== PP_2564 (Quercetin 2,3-dioxygenase), Pseudomonas putida ==

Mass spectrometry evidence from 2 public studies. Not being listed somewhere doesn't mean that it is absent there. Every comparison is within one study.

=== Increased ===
- gacA deletion vs parent strain, in engineered Pseudomonas putida KT2440 strain 2162 cells: 2.2× (n=4)
- 24 h vs 8 h in deepwell plates, in Pseudomonas putida KT2440 engineered strain 2595: 15× (n=3)
- 48 h vs 8 h in deepwell plates, in Pseudomonas putida KT2440 engineered strain 2595: 24× (n=3)